Bordetella pertussis glnA (Glutamine synthetase)

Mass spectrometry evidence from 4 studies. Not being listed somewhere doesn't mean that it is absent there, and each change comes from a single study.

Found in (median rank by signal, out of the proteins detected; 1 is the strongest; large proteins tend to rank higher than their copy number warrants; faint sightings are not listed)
* cultured cells; #370 of 1500 (4 studies, 220 to 580)

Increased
* iron-depleted vs iron-replete medium, hfq mutant — Bordetella pertussis Tohama I cultured in Steiner-Scholte medium — 1.7x (n=4)

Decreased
* JN1 rplN 5'-UTR mutant vs wild type — Bordetella pertussis Tohama I bacterial cells grown in Stainer-Scholte medium — 1.7x (n=3)